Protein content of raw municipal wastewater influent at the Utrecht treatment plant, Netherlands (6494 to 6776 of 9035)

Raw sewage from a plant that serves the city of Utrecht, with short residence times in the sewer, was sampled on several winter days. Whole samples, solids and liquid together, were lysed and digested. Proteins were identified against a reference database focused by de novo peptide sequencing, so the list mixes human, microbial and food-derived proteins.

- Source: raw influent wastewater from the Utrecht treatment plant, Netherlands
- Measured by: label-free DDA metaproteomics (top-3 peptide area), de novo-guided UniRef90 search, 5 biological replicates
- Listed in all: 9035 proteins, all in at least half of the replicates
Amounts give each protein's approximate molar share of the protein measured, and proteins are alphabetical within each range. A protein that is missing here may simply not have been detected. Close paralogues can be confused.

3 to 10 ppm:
A0A0D6TJM3 (Nitrite reductase); A0A0E0PYF2 (Bifunctional inhibitor/plant lipid transfer protein/seed storage helical domain-containing protein) from Oryza rufipogon; A0A0K9NAB7 (Galactose/glucose-binding lipoprotein); A0A0Q9ZJ82 (Single-stranded DNA-binding protein); A0A1C5N522 (Multiple sugar-binding periplasmic protein sbpA); A0A1C6AIH1 (Aldehyde-alcohol dehydrogenase); A0A1C6D1R2 (Electron transfer flavoprotein small subunit); A0A1C6J329 (D-galactose/ D-glucose-binding protein); A0A1H4JBA3 (Phospho-2-dehydro-3-deoxyheptonate aldolase); A0A1I7ZBB7 (Large ribosomal subunit protein uL2) from Steinernema glaseri; A0A1J5C639 (Acyl-CoA dehydrogenase); A0A1K2FUM6 (Chaperonin GroEL); A0A1N6VVV9 (OmpA-OmpF porin OOP family); A0A1U9JR42 (OmpW family protein); A0A1Y5DM64 (Phosphate acetyltransferase); A0A1Z8P241 (Lon protease); A0A2A2B430 (Single-stranded DNA-binding protein).
A0A2D6FXB9 (Lon protease); A0A2D7TD60 (Inosine-5'-monophosphate dehydrogenase); A0A2E7F7E6 (Lon protease); A0A2E7QFD5 (Lon protease); A0A2E8T6J1 (Lon protease); A0A2N6FXM1 (Aldehyde dehydrogenase); A0A2T4TQL3 (Electron transfer flavoprotein subunit beta); A0A316PI48 (ATP-dependent Clp protease proteolytic subunit); A0A349ZXV4 (30S ribosomal protein S3); A0A355TA62 (Lon protease); A0A3B8X0G6 (Molecular chaperone DnaK); A0A3D3FEN3 (Acetyl-CoA acetyltransferase); A0A3D4XDJ3 (Pyruvate phosphate dikinase); A0A3N7GG58 (Phospho-2-dehydro-3-deoxyheptonate aldolase); A0A415X4Z1 (Small ribosomal subunit protein uS15); A0A522SBI1 (Chaperonin GroEL); A0A5C7YIR8 (Nitrite reductase).
A0A653W2Y7 (Assimilatory nitrate reductase catalytic subunit); A0A6L7ZYZ0 (DNA-directed RNA polymerase subunit); A0A6N8XU82 (Lon protease); A0A7G8W3X3 (Small ribosomal subunit protein uS8); A0A7T7R6W8 (YadA-like family protein); A0A7U6QLX7 (Single-stranded DNA-binding protein); A0A7V7CVS2 (Lon protease); A0A7X4ZNB9 (Small ribosomal subunit protein uS15); A0A847VIA7 (Phospho-2-dehydro-3-deoxyheptonate aldolase); A0A8C2NRZ1 (L-lactate dehydrogenase) from Capra hircus; A0A927TBQ0 (Flagellin); A0A928F824 (Elongation factor Tu); A0A928QFJ6 (Sn-glycerol-3-phosphate ABC transporter ATP-binding protein UgpC); A0A954FJ40 (EF-hand domain-containing protein); A0A961K4G1 (Phospho-2-dehydro-3-deoxyheptonate aldolase); A0A9E0AC09 (DUF4369 domain-containing protein); A0A9Q4I7K9 (GTP-binding protein).
A0A9X3JX80 (Phospho-2-dehydro-3-deoxyheptonate aldolase); aceA (isocitrate lyase) from Streptomyces radicis; acs (Acetyl-coenzyme A synthetase) from Ramlibacter henchirensis; aroF (Phospho-2-dehydro-3-deoxyheptonate aldolase) from Serpentinimonas maccroryi; aroG (Phospho-2-dehydro-3-deoxyheptonate aldolase) from Pseudogemmobacter humi; atpD (ATP synthase subunit beta) from Polynucleobacter victoriensis; ba (Basic 2S albumin) from Helianthus annuus; BETA2 (Conglutin beta 2) from Lupinus angustifolius; bfr (Bacterioferritin) from Crenobacter intestini; BHF72_0461 (Outer membrane transport family protein) from Cloacibacterium normanense; BRADI_4g29131v3 (Cupin type-1 domain-containing protein) from Brachypodium distachyon; C5F48_09980 (ABC transporter permease) from Cereibacter changlensis; carB_1 (Carbamoyl-phosphate synthase (Glutamine-hydrolyzing) large subunit) from Parabacteroides distasonis; CBP34_02580 (Uncharacterized protein) from Acidovorax carolinensis; CIPAW_03G264400 (Cupin type-1 domain-containing protein) from Carya illinoinensis; CJ673_06870 (CoA ester lyase) from Aliarcobacter cryaerophilus; clpB (Chaperone protein ClpB) from Phocaeicola vulgatus.
clpP (ATP-dependent Clp protease proteolytic subunit) from Paraprevotella clara; clpP (ATP-dependent Clp protease proteolytic subunit) from Alloprevotella rava; clpP (ATP-dependent Clp protease proteolytic subunit) from Pseudoprevotella muciniphila; dapD (2,3,4,5-tetrahydropyridine-2,6-dicarboxylate N-succinyltransferase) from Delftia acidovorans; DFR45_102199 (Phospho-2-dehydro-3-deoxyheptonate aldolase) from Extensimonas vulgaris; DR980_08560 (SusC/RagA family TonB-linked outer membrane protein) from Flavobacterium psychrolimnae; DWW89_16545 (Flagellin) from Agathobacter rectalis; DXC16_18890 (DUF4988 domain-containing protein) from Phocaeicola vulgatus; DXC44_16265 (DUF4988 domain-containing protein) from Phocaeicola vulgatus; E1832_03770 (Phospho-2-dehydro-3-deoxyheptonate aldolase) from Antarcticimicrobium luteum; E6C50_16085 (Nitrite reductase) from Flavobacterium supellecticarium; E9531_06660 (Phospho-2-dehydro-3-deoxyheptonate aldolase) from Lampropedia puyangensis; eno (Enolase) from Alloiococcus otitis; eno (Enolase) from Dolosigranulum pigrum; etfA_3 (Electron transfer flavoprotein large subunit) from Anaerostipes hadrus; etfB (Electron transfer flavoprotein beta subunit) from Prevotella dentalis; F7D25_11270 (Imelysin) from Segatella copri.
F7D73_10990 (RagB/SusD family nutrient uptake outer membrane protein) from Segatella copri; F959_01192 (Trimeric autotransporter adhesin YadA-like C-terminal membrane anchor domain-containing protein) from Acinetobacter venetianus; F9Z94_04180 (DUF4988 domain-containing protein) from Phocaeicola vulgatus; fba (Fructose-1 6-bisphosphate aldolase class II) from Pseudoflavonifractor capillosus; fbp (Fructose-1 6-bisphosphatase class 1) from Acinetobacter bohemicus; fusA (Elongation factor G) from Escherichia coli; G2IET8 (S-adenosylmethionine synthase); gap (Glyceraldehyde-3-phosphate dehydrogenase) from Lachnoanaerobaculum saburreum; GAY01_12440 (DUF4988 domain-containing protein) from Phocaeicola vulgatus; GCM10017635_19830 (Phospho-2-dehydro-3-deoxyheptonate aldolase) from Paracoccus kondratievae; GIX10_06425 (OmpA family protein) from Acinetobacter faecalis; gltA (Citrate synthase) from Pseudomonas flexibilis; groL (Chaperonin GroEL) from Mesoflavibacter zeaxanthinifaciens; guaA (GMP synthase [glutamine-hydrolyzing]) from Clostridium isatidis; GX662_02970 (CoA-disulfide reductase) from Trichococcus flocculiformis; GY3 (Glycinin G3) from Glycine max; H8R02_07640 (Branched-chain amino acid ABC transporter substrate-binding protein) from Ramlibacter albus.
hag_1 (Flagellin) from Lachnospira eligens; HMPREF1171_00374 (OmpA-like domain-containing protein) from Aeromonas dhakensis; HUK68_16230 (Porin) from Comamonas antarctica; I0TAK0 (Electron transfer flavoprotein subunit beta); I4ZWI6 (Alkyl hydroperoxide reductase C); IGKV3D-15 (Immunoglobulin kappa variable 3D-15) from Homo sapiens; IQ24_02094 (Phospho-2-dehydro-3-deoxyheptonate aldolase) from Paracoccus sulfuroxidans; JQU52_03025 (Isocitrate lyase) from Paralysiella testudinis; K0HVG6 (Basic membrane lipoprotein); L1MQW5 (Aspartate-semialdehyde dehydrogenase); leuA (2-isopropylmalate synthase) from Malaciobacter molluscorum; leuB (3-isopropylmalate dehydrogenase) from Thauera phenylacetica; LHK_01898 (Endoribonuclease L-PSP putative) from Laribacter hongkongensis; LOC101137143 (Chymotrypsin like elastase 3A) from Gorilla gorilla; LOC105049984 (Cocosin 1-like) from Elaeis guineensis; lon (Lon protease) from Ferrovibrio terrae; lon (Lon protease) from Aerophototrophica crusticola.
lon (Lon protease) from Defluviicoccus vanus; lon (Lon protease) from Candidatus Defluviicoccus seviourii; lon (Lon protease) from Telmatospirillum siberiense; malE (Maltodextrin-binding protein) from Aeromonas media; MG293_006206 (trypsin) from Ovis ammon; MYH1B (Myosin-1B) from Gallus gallus; NAG76_07865 (Carbohydrate ABC transporter substrate-binding protein) from Candidatus Pristimantibacillus lignocellulolyticus; nasC (Assimilatory nitrate reductase catalytic subunit) from Flavobacterium glycines; NGX11_10745 (Peroxiredoxin) from Aliarcobacter cryaerophilus; P608_02305 (Phospho-2-dehydro-3-deoxyheptonate aldolase) from Comamonas thiooxydans; p8 (Alginate granule-binding protein) from Sphingomonas sp. A1; pckG (Phosphoenolpyruvate carboxykinase) from Comamonas antarctica; Pden_4791 (Phospho-2-dehydro-3-deoxyheptonate aldolase) from Paracoccus denitrificans; pepA (Probable cytosol aminopeptidase) from Arcobacter cloacae; pepV (Dipeptidase PepV) from Trichococcus flocculiformis; PKLR (Pyruvate kinase) from Gallus gallus; PKM (Pyruvate kinase PKM) from Gallus gallus.
PRLR5076_15530 (Aminopeptidase) from Prevotella lacticifex; pstS (Phosphate ABC transporter periplasmic phosphate-binding protein) from Aliarcobacter butzleri; pyk (Pyruvate kinase) from Anaerobutyricum hallii; R5GEK1 (Meso-diaminopimelate D-dehydrogenase); R5GKP6 (ATP-dependent Clp protease proteolytic subunit); R5IR38 (Cobalamin biosynthesis protein CobW); R5VM85 (L-fucose isomerase C-terminal domain-containing protein); R6LGK8 (TonB-dependent receptor plug domain protein); R7F817 (Carbohydrate ABC transporter substrate-binding protein CUT1 family (TC 3.A.1.1.-)); R7LIK5 (DNA-directed RNA polymerase subunit beta'); RJG51_01740 (Aconitate hydratase B) from Arcobacter sp. AZ-2023; RJG51_05075 (Peroxiredoxin) from Arcobacter sp. AZ-2023; RJG54_05185 (Isocitrate dehydrogenase) from Arcobacter sp. AZ-2023; RJG54_07320 (Peroxiredoxin) from Arcobacter sp. AZ-2023; RJG58_06310 (Aconitate hydratase B) from Arcobacter sp. AZ-2023; RMQ66_01205 (Aconitate hydratase B) from Arcobacter sp. AZ-2023; RMQ66_02320 (Peroxiredoxin) from Arcobacter sp. AZ-2023.
rplC (Large ribosomal subunit protein uL3) from Ottowia oryzae; rplC (Large ribosomal subunit protein uL3) from Brachymonas denitrificans; rplC (Large ribosomal subunit protein uL3) from Tolumonas auensis; rplE (Large ribosomal subunit protein uL5) from Snodgrassella alvi; rplE (Large ribosomal subunit protein uL5) from Brachymonas denitrificans; rplK (Large ribosomal subunit protein uL11) from Phocaeicola vulgatus; rplL (Large ribosomal subunit protein bL12) from Stutzerimonas stutzeri; rplN (Large ribosomal subunit protein uL14) from Paracidovorax avenae; rplN (Large ribosomal subunit protein uL14) from Candidatus Symbiobacter mobilis CR; rplN (Large ribosomal subunit protein uL14) from Delftia acidovorans; rplN (Large ribosomal subunit protein uL14) from Comamonas flocculans; rpoB (DNA-directed RNA polymerase subunit beta) from Wujia chipingensis; rpsA (30S ribosomal protein S1) from Chryseobacterium salivictor; rpsC (Small ribosomal subunit protein uS3) from Tolumonas auensis; rpsI (Small ribosomal subunit protein uS9) from Agathobacter rectalis; rpsM (Small ribosomal subunit protein uS13) from Arcobacter caeni; rpsO (Small ribosomal subunit protein uS15) from Roseburia faecis.
SAMN02745243_03779 (Putative selenium metabolism hydrolase) from Hespellia stercorisuis; SAMN02910411_2270 (Flagellin) from Pseudobutyrivibrio ruminis; SAMN02910429_00098 (ABC-type glycerol-3-phosphate transport system substrate-binding protein) from Lachnobacterium bovis; SAMN04488104_10714 (Assimilatory nitrate reductase catalytic subunit) from Algoriphagus faecimaris; SAMN04489707_102427 (Outer membrane protein (Porin)) from Paenacidovorax caeni; SAMN05216544_0108 (Fructose-bisphosphate aldolase class II) from Lachnospira pectinoschiza; SAMN05216544_0720 (Pyruvate phosphate dikinase) from Lachnospira pectinoschiza; SAMN05421749_103453 (Malate dehydrogenase (Oxaloacetate-decarboxylating)(NADP+)) from Acinetobacter marinus; SAMN05421774_11715 (Phospho-2-dehydro-3-deoxyheptonate aldolase) from Gemmobacter megaterium; SAMN05428957_102357 (Phospho-2-dehydro-3-deoxyheptonate aldolase) from Oryzisolibacter propanilivorax; ssb (Single-stranded DNA-binding protein) from Psychrobacter sanguinis; sucA (oxoglutarate dehydrogenase (succinyl-transferring)) from Acinetobacter johnsonii; sucD (Succinate--CoA ligase) from Elizabethkingia meningoseptica; thlA (Acetyl-CoA acetyltransferase) from Clostridium acetireducens; tig (Trigger factor) from Pseudomonas oryzae; tpiA (Triosephosphate isomerase) from Blautia obeum; tpiA (Triosephosphate isomerase) from Nocardia cyriacigeorgica.
tpiA_1 (Triosephosphate isomerase) from Blautia obeum; tsf (Elongation factor Ts) from Aeromonas hydrophila; tuf (Elongation factor Tu) from Lactovum miscens; tuf (Elongation factor Tu) from Natribacillus halophilus; UniRef100_UPI0003D86BBC (maltose/maltodextrin ABC transporter substrate-binding protein MalE); UniRef100_UPI00047877A9 (nucleoside-diphosphate kinase); UniRef100_UPI00047A2BFF (nucleoside-diphosphate kinase); UniRef100_UPI0004E0F30B (phosphoenolpyruvate carboxykinase (ATP)); UniRef100_UPI000826F89E (bifunctional aconitate hydratase 2/2-methylisocitrate dehydratase); UniRef100_UPI00082F95FD (bifunctional aconitate hydratase 2/2-methylisocitrate dehydratase); UniRef100_UPI000833027B (bifunctional aconitate hydratase 2/2-methylisocitrate dehydratase); UniRef100_UPI000CCFEFF2 (polyribonucleotide nucleotidyltransferase); UniRef100_UPI000E51D809 (hypothetical protein); UniRef100_UPI00112F2DEE (NADP-dependent isocitrate dehydrogenase); UniRef100_UPI00112F5517 (bifunctional aconitate hydratase 2/2-methylisocitrate dehydratase); UniRef100_UPI0013206B22 (polyribonucleotide nucleotidyltransferase); UniRef100_UPI0013DE4313 (major outer membrane protein).
UniRef100_UPI001F360FF2 (PL29 family lyase N-terminal domain-containing protein); UniRef100_UPI0021B21852 (peroxiredoxin); UniRef100_UPI0021B361B8 (NADP-dependent isocitrate dehydrogenase); UniRef100_UPI0021B39E0F (bifunctional aconitate hydratase 2/2-methylisocitrate dehydratase); UniRef100_UPI0021B39F8C (bifunctional aconitate hydratase 2/2-methylisocitrate dehydratase); UniRef100_UPI0021B41F32 (bifunctional aconitate hydratase 2/2-methylisocitrate dehydratase); UniRef100_UPI0021B423A8 (bifunctional aconitate hydratase 2/2-methylisocitrate dehydratase); UniRef100_UPI0021B59925 (NADP-dependent isocitrate dehydrogenase); UniRef100_UPI0021B5CD57 (bifunctional aconitate hydratase 2/2-methylisocitrate dehydratase); UniRef100_UPI0021B66BA2 (bifunctional aconitate hydratase 2/2-methylisocitrate dehydratase); UniRef100_UPI0021B695EB (bifunctional aconitate hydratase 2/2-methylisocitrate dehydratase); UniRef100_UPI0021B6B171 (bifunctional aconitate hydratase 2/2-methylisocitrate dehydratase); UniRef100_UPI00234F7943 (phosphopyruvate hydratase); UniRef100_UPI0025FE7361 (phosphoenolpyruvate carboxykinase (ATP)); UniRef100_UPI0026DCC625 (50S ribosomal protein L11); UniRef100_UPI0026EF3742 (porin OmpA); UniRef100_UPI0028408FF7 (hypothetical protein).
UniRef100_UPI00293044C6 (50S ribosomal protein L3); UniRef100_UPI0029D5C07B (polyribonucleotide nucleotidyltransferase); UniRef100_UPI0029DCDEDA (polyribonucleotide nucleotidyltransferase); UniRef100_UPI002A0A41BA (50S ribosomal protein L3); UniRef100_UPI002B487FBA (polyribonucleotide nucleotidyltransferase); UniRef100_UPI002B49D052 (polyribonucleotide nucleotidyltransferase); UniRef90_UPI00029B8541 (anti-ptau light chain); UniRef90_UPI000369BE17 (3-deoxy-7-phosphoheptulonate synthase); UniRef90_UPI0003817A9F (single-stranded DNA-binding protein); UniRef90_UPI00082AD309 (3-deoxy-7-phosphoheptulonate synthase); UniRef90_UPI000A2E3BB3 (3-deoxy-7-phosphoheptulonate synthase); UniRef90_UPI000AACA128 (F0F1 ATP synthase subunit alpha); UniRef90_UPI000B40A042 (3-deoxy-7-phosphoheptulonate synthase); UniRef90_UPI000C801BE2 (3-deoxy-7-phosphoheptulonate synthase); UniRef90_UPI000E550E60 (hypothetical protein); UniRef90_UPI000E5D20ED (extracellular solute-binding protein); UniRef90_UPI000F0BC726 (2 3-bisphosphoglycerate-independent phosphoglycerate mutase).
UniRef90_UPI00119C9070 (Fab 218 anti-SIRP-alpha antibody Variable Light Chain); UniRef90_UPI00124C7CA4 (3-deoxy-7-phosphoheptulonate synthase); UniRef90_UPI0013A5D322 (epiplakin); UniRef90_UPI0013DE4313 (major outer membrane protein); UniRef90_UPI0015FCF893 (single-stranded DNA-binding protein); UniRef90_UPI00165EBE3E (Dupilumab Fab heavy chain); UniRef90_UPI001782434E (single-stranded DNA-binding protein); UniRef90_UPI0018E00D52 (single-stranded DNA-binding protein); UniRef90_UPI0018EEE26C (3-deoxy-7-phosphoheptulonate synthase); UniRef90_UPI001917DF86 (single-stranded DNA-binding protein); UniRef90_UPI001917E302 (single-stranded DNA-binding protein); UniRef90_UPI001BA5192A (pyruvate phosphate dikinase); UniRef90_UPI001C46B897 (porin); UniRef90_UPI001CFA1369 (thioredoxin TrxA); UniRef90_UPI001D013473 (3-deoxy-7-phosphoheptulonate synthase); UniRef90_UPI001D015A6E (flagellin); UniRef90_UPI001FD460C1 (triose-phosphate isomerase).
UniRef90_UPI001FEC6867 (3-deoxy-7-phosphoheptulonate synthase); UniRef90_UPI0020218AF4 (30S ribosomal protein S2); UniRef90_UPI00211AC58F (30S ribosomal protein S4); UniRef90_UPI0022B9AB7F (glutamate synthase large subunit); UniRef90_UPI00234F6679 (elongation factor G); UniRef90_UPI00240DCC83 (3-deoxy-7-phosphoheptulonate synthase); UniRef90_UPI0025405E25 (3-deoxy-7-phosphoheptulonate synthase); UniRef90_UPI002579C7A0 (single-stranded DNA-binding protein); UniRef90_UPI002593F21D (single-stranded DNA-binding protein); UniRef90_UPI0025991DA3 (single-stranded DNA-binding protein); UniRef90_UPI0025AAF437 (bacterioferritin); UniRef90_UPI0025BD5AFE (endopeptidase La); UniRef90_UPI0025F3FEAE (branched-chain amino acid ABC transporter substrate-binding protein); UniRef90_UPI002604C492 (single-stranded DNA-binding protein); UniRef90_UPI00261C3E57 (50S ribosomal protein L2); UniRef90_UPI00265EF2F6 (3-deoxy-7-phosphoheptulonate synthase); UniRef90_UPI00272EB305 (molybdopterin-dependent oxidoreductase).
UniRef90_UPI0027E37004 (OmpA family protein); UniRef90_UPI0028A873D2 (single-stranded DNA-binding protein); UniRef90_UPI0028AC9725 (single-stranded DNA-binding protein); UniRef90_UPI0028DFF69D (flagellin); UniRef90_UPI00293D5CAF (single-stranded DNA-binding protein); UniRef90_UPI00294203CA (substrate-binding domain-containing protein); UniRef90_UPI002A91C586 (outer membrane protein Omp38); VIC01_04317 (Cell surface protein) from Phocaeicola vulgatus; WP3W19E03_15820 (Outer membrane protein) from Aeromonas veronii; xylA (Xylose isomerase) from Bifidobacterium adolescentis; yiaY (Probable alcohol dehydrogenase) from Cronobacter turicensis.